MAP1A – Microtubule associated protein 1A, Equus caballus

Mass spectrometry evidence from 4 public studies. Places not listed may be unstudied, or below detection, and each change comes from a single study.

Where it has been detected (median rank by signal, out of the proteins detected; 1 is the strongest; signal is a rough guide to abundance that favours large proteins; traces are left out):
- myofibroblasts [no. 340 of 3200 (1 study)]
- right atrium [no. 820 of 4800 (1 study)]
- right ventricle [no. 1100 of 4600 (1 study)]
- left ventricle [no. 1300 of 4500 (1 study)]
- left atrium [no. 1200 of 3500 (2 studies, 1100 to 1200)]
- common digital extensor tendon [no. 2100 of 3800 (1 study)]
- superficial digital flexor tendon [no. 2600 of 4600 (1 study)]
- deep digital flexor tendon [no. 2500 of 3900 (1 study)]